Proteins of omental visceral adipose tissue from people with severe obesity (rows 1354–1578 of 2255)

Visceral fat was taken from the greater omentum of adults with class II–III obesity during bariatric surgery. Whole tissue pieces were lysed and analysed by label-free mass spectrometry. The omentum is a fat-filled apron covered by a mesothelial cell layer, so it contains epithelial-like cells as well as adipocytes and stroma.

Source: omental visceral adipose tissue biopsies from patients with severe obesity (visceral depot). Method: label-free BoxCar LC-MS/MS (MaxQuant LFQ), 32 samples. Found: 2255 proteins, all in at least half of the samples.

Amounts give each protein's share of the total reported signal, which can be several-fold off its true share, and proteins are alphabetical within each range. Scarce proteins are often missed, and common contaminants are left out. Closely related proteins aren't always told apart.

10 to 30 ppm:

| gene | protein |
| --- | --- |
| ABLIM1 | Actin-binding LIM protein 1 |
| ACADSB | Short/branched chain specific acyl-CoA dehydrogenase, mitochondrial |
| ACAT2 | Acetyl-CoA acetyltransferase, cytosolic |
| ACOX1 | Peroxisomal acyl-coenzyme A oxidase 1 |
| ACSS3 | Acyl-CoA synthetase short-chain family member 3, mitochondrial |
| ADAM10 | Disintegrin and metalloproteinase domain-containing protein 10 |
| ADIPOQ | Adiponectin |
| AIMP1 | Aminoacyl tRNA synthase complex-interacting multifunctional protein 1 |
| AKAP1 | A-kinase anchor protein 1, mitochondrial |
| ALDH1A3 | Retinaldehyde dehydrogenase 3 |
| ALDH1B1 | Aldehyde dehydrogenase X, mitochondrial |
| ANK2 | Ankyrin-2 |
| ANKFY1 | Rabankyrin-5 |
| ANXA8L1 | Annexin A8-like protein 1 |
| APBB1IP | Amyloid beta A4 precursor protein-binding family B member 1-interacting protein |
| APOL1 | Apolipoprotein L1 |
| APOOL | MICOS complex subunit MIC27 |
| AQP1 | Aquaporin-1 |
| ARRB1 | Beta-arrestin-1 |
| BTNL9 | Butyrophilin-like protein 9 |
| C1QA | Complement C1q subcomponent subunit A |
| C8B | Complement component C8 beta chain |
| CAMK1 | Calcium/calmodulin-dependent protein kinase type 1 |
| CARS1 | Cysteine--tRNA ligase, cytoplasmic |
| CD200 | OX-2 membrane glycoprotein |
| CDC5L | Cell division cycle 5-like protein |
| CHP1 | Calcineurin B homologous protein 1 |
| CKMT1A | Creatine kinase U-type, mitochondrial |
| CLMN | Calmin |
| CNOT1 | CCR4-NOT transcription complex subunit 1 |
| CNTFR | Ciliary neurotrophic factor receptor subunit alpha |
| COPS2 | COP9 signalosome complex subunit 2 |
| COPS5 | COP9 signalosome complex subunit 5 |
| COPS6 | COP9 signalosome complex subunit 6 |
| CRAT | Carnitine O-acetyltransferase |
| CRYL1 | Lambda-crystallin homolog |
| CSNK2A2 | Casein kinase II subunit alpha' |
| CYBC1 | Cytochrome b-245 chaperone 1 |
| DAB2 | Disabled homolog 2 |
| DBN1 | Drebrin |
| DCTN3 | Dynactin subunit 3 |
| DCTN4 | Dynactin subunit 4 |
| DDX6 | Probable ATP-dependent RNA helicase DDX6 |
| DIAPH2 | Protein diaphanous homolog 2 |
| DNAJC3 | DnaJ homolog subfamily C member 3 |
| DNM1L | Dynamin-1-like protein |
| DPP3 | Dipeptidyl peptidase 3 |
| DPP4 | Dipeptidyl peptidase 4 |
| DYSF | Dysferlin |
| EIF2B1 | Translation initiation factor eIF2B subunit alpha |
| EIF5B | Eukaryotic translation initiation factor 5B |
| EMD | Emerin |
| EML1 | Echinoderm microtubule-associated protein-like 1 |
| EPHX2 | Bifunctional epoxide hydrolase 2 |
| EPPK1 | Epiplakin |
| EPS15 | Epidermal growth factor receptor substrate 15 |
| ERLIN1 | Erlin-1 |
| ETF1 | Eukaryotic peptide chain release factor subunit 1 |
| EXOC2 | Exocyst complex component 2 |
| EXOC3 | Exocyst complex component 3 |
| FAHD2A | Oxaloacetate tautomerase FAHD2A, mitochondrial |
| FARSB | Phenylalanine--tRNA ligase beta subunit |
| FBP1 | Fructose-1,6-bisphosphatase 1 |
| FDPS | Farnesyl pyrophosphate synthase |
| FECH | Ferrochelatase, mitochondrial |
| FERMT3 | Fermitin family homolog 3 |
| FLII | Protein flightless-1 homolog |
| G3BP1 | Ras GTPase-activating protein-binding protein 1 |
| GARS1 | Glycine--tRNA ligase |
| GHITM | Growth hormone-inducible transmembrane protein |
| GLG1 | Golgi apparatus protein 1 |
| GLRX3 | Glutaredoxin-3 |
| GNPDA1 | Glucosamine-6-phosphate deaminase 1 |
| GYS1 | Glycogen [starch] synthase, muscle |
| HACD2 | Very-long-chain (3R)-3-hydroxyacyl-CoA dehydratase 2 |
| HEPACAM | Hepatic and glial cell adhesion molecule |
| HLA-B | HLA class I histocompatibility antigen, B alpha chain |
| HNRNPA0 | Heterogeneous nuclear ribonucleoprotein A0 |
| HNRNPF | Heterogeneous nuclear ribonucleoprotein F |
| HPRT1 | Hypoxanthine-guanine phosphoribosyltransferase |
| HRAS | GTPase HRas |
| IAH1 | Isoamyl acetate-hydrolyzing esterase 1 homolog |
| IARS1 | Isoleucine--tRNA ligase, cytoplasmic |
| ICAM1 | Intercellular adhesion molecule 1 |
| IDH3B | Isocitrate dehydrogenase [NAD] subunit beta, mitochondrial |
| IGKV3D-15 | Immunoglobulin kappa variable 3D-15 |
| IMPDH2 | Inosine-5'-monophosphate dehydrogenase 2 |
| ISOC2 | Isochorismatase domain-containing protein 2 |
| ISYNA1 | Inositol-3-phosphate synthase 1 |
| KHSRP | Far upstream element-binding protein 2 |
| KLC1 | Kinesin light chain 1 |
| KPNA1 | Importin subunit alpha-5 |
| LBP | Lipopolysaccharide-binding protein |
| LGMN | Legumain |
| LMAN2 | Vesicular integral-membrane protein VIP36 |
| LYPLAL1 | Lysophospholipase-like protein 1 |
| M6PR | Cation-dependent mannose-6-phosphate receptor |
| MAGT1 | Dolichyl-diphosphooligosaccharide--protein glycosyltransferase subunit MAGT1 |
| MAT2A | S-adenosylmethionine synthase isoform type-2 |
| MCCC1 | Methylcrotonoyl-CoA carboxylase subunit alpha, mitochondrial |
| MCCC2 | Methylcrotonoyl-CoA carboxylase beta chain, mitochondrial |
| ME2 | NAD-dependent malic enzyme, mitochondrial |
| METAP2 | Methionine aminopeptidase 2 |
| MPP1 | 55 kDa erythrocyte membrane protein |
| MRC2 | C-type mannose receptor 2 |
| MT-CO3 | Cytochrome c oxidase subunit 3 |
| MYLK | Myosin light chain kinase, smooth muscle |
| MYO1B | Unconventional myosin-Ib |
| MYO6 | Unconventional myosin-VI |
| NACA | Nascent polypeptide-associated complex subunit alpha, muscle-specific form |
| NAV1 | Neuron navigator 1 |
| NCLN | BOS complex subunit NCLN |
| NDUFA7 | NADH dehydrogenase [ubiquinone] 1 alpha subcomplex subunit 7 |
| NDUFB11 | NADH dehydrogenase [ubiquinone] 1 beta subcomplex subunit 11, mitochondrial |
| NDUFB7 | NADH dehydrogenase [ubiquinone] 1 beta subcomplex subunit 7 |
| NDUFB9 | NADH dehydrogenase [ubiquinone] 1 beta subcomplex subunit 9 |
| NDUFS5 | NADH dehydrogenase [ubiquinone] iron-sulfur protein 5 |
| NEK7 | Serine/threonine-protein kinase Nek7 |
| NIBAN2 | Protein Niban 2 |
| NME3 | Nucleoside diphosphate kinase 3 |
| NMT2 | Glycylpeptide N-tetradecanoyltransferase 2 |
| NOL3 | Nucleolar protein 3 |
| NOMO2 | BOS complex subunit NOMO2 |
| NOP56 | Nucleolar protein 56 |
| NPEPL1 | Probable aminopeptidase NPEPL1 |
| NTM | Neurotrimin |
| NUDC | Nuclear migration protein nudC |
| NUP62 | Nuclear pore glycoprotein p62 |
| NUP93 | Nuclear pore complex protein Nup93 |
| OCIAD1 | OCIA domain-containing protein 1 |
| PALLD | Palladin |
| PBXIP1 | Pre-B-cell leukemia transcription factor-interacting protein 1 |
| PCBD1 | Pterin-4-alpha-carbinolamine dehydratase |
| PCK1 | Phosphoenolpyruvate carboxykinase, cytosolic [GTP] |
| PCK2 | Phosphoenolpyruvate carboxykinase [GTP], mitochondrial |
| PCYT2 | Ethanolamine-phosphate cytidylyltransferase |
| PDLIM5 | PDZ and LIM domain protein 5 |
| PEF1 | Peflin |
| PELP1 | Proline-, glutamic acid- and leucine-rich protein 1 |
| PHYKPL | 5-phosphohydroxy-L-lysine phospho-lyase |
| PITPNA | Phosphatidylinositol transfer protein alpha isoform |
| PLPP1 | Phospholipid phosphatase 1 |
| PON2 | Serum paraoxonase/arylesterase 2 |
| PPA2 | Inorganic pyrophosphatase 2, mitochondrial |
| PPM1F | Protein phosphatase 1F |
| PREB | Guanine nucleotide-exchange factor SEC12 |
| PREP | Prolyl endopeptidase |
| PRKCD | Protein kinase C delta type |
| PRKRA | Interferon-inducible double-stranded RNA-dependent protein kinase activator A |
| PRMT5 | Protein arginine N-methyltransferase 5 |
| PSAT1 | Phosphoserine aminotransferase |
| PSMB8 | Proteasome subunit beta type-8 |
| PTGES2 | Prostaglandin E synthase 2 |
| PTMA | Prothymosin alpha |
| PTPA | Serine/threonine-protein phosphatase 2A activator |
| PTPRF | Receptor-type tyrosine-protein phosphatase F |
| PTPRM | Receptor-type tyrosine-protein phosphatase mu |
| PYGM | Glycogen phosphorylase, muscle form |
| RAB5A | Ras-related protein Rab-5A |
| RAD23A | UV excision repair protein RAD23 homolog A |
| RANBP1 | Ran-specific GTPase-activating protein |
| RAP2B | Ras-related protein Rap-2b |
| RAP2C | Ras-related protein Rap-2c |
| RARS1 | Arginine--tRNA ligase, cytoplasmic |
| RASIP1 | Ras-interacting protein 1 |
| RBP7 | Retinoid-binding protein 7 |
| RDX | Radixin |
| RELA | Transcription factor p65 |
| RMDN3 | Regulator of microtubule dynamics protein 3 |
| RO60 | RNA-binding protein RO60 |
| ROCK2 | Rho-associated protein kinase 2 |
| RPS23 | Small ribosomal subunit protein uS12 |
| RPS27 | Small ribosomal subunit protein eS27 |
| RPS27L | Ribosomal protein eS27-like |
| RPS28 | Small ribosomal subunit protein eS28 |
| RUVBL2 | RuvB-like 2 |
| SARS2 | Serine--tRNA ligase, mitochondrial |
| SCIN | Scinderin |
| SCRIB | Protein scribble homolog |
| SCRN1 | Secernin-1 |
| SDHC | Succinate dehydrogenase cytochrome b560 subunit, mitochondrial |
| SEC11A | Signal peptidase complex catalytic subunit SEC11A |
| SEL1L | Protein sel-1 homolog 1 |
| SEPTIN10 | Septin-10 |
| SEPTIN8 | Septin-8 |
| SERPINA4 | Kallistatin |
| SERPINB9 | Serpin B9 |
| SET | Protein SET |
| SF3A1 | Splicing factor 3A subunit 1 |
| SF3B1 | Splicing factor 3B subunit 1 |
| SIGLEC1 | Sialoadhesin |
| SKIC2 | Superkiller complex protein 2 |
| SLC16A7 | Monocarboxylate transporter 2 |
| SLC3A2 | Amino acid transporter heavy chain SLC3A2 |
| SNCA | Alpha-synuclein |
| SNRPA | U1 small nuclear ribonucleoprotein A |
| SNX27 | Sorting nexin-27 |
| SNX9 | Sorting nexin-9 |
| SRP14 | Signal recognition particle 14 kDa protein |
| SRPRB | Signal recognition particle receptor subunit beta |
| SRSF3 | Serine/arginine-rich splicing factor 3 |
| STIM1 | Stromal interaction molecule 1 |
| STT3B | Dolichyl-diphosphooligosaccharide--protein glycosyltransferase subunit STT3B |
| STUB1 | E3 ubiquitin-protein ligase CHIP |
| STX12 | Syntaxin-12 |
| STXBP3 | Syntaxin-binding protein 3 |
| SUN1 | SUN domain-containing protein 1 |
| SYMPK | Symplekin |
| TARDBP | TAR DNA-binding protein 43 |
| TBC1D5 | TBC1 domain family member 5 |
| THEM6 | Protein THEM6 |
| TMPO | Lamina-associated polypeptide 2, isoform alpha |
| TOM1 | Target of Myb1 membrane trafficking protein |
| TWF2 | Twinfilin-2 |
| UBE2I | SUMO-conjugating enzyme UBC9 |
| UFL1 | E3 UFM1-protein ligase 1 |
| UGDH | UDP-glucose 6-dehydrogenase |
| USP7 | Ubiquitin carboxyl-terminal hydrolase 7 |
| VAC14 | Protein VAC14 homolog |
| XPNPEP1 | Xaa-Pro aminopeptidase 1 |

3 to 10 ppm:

| symbol | description |
| --- | --- |
| BZW1 | eIF5-mimic protein 2 |
| HLA-DPA1 | HLA class II histocompatibility antigen, DP alpha 1 chain |
| RARRES2 | Retinoic acid receptor responder protein 2 |
| SORT1 | Sortilin |
| WNK1 | Serine/threonine-protein kinase WNK1 |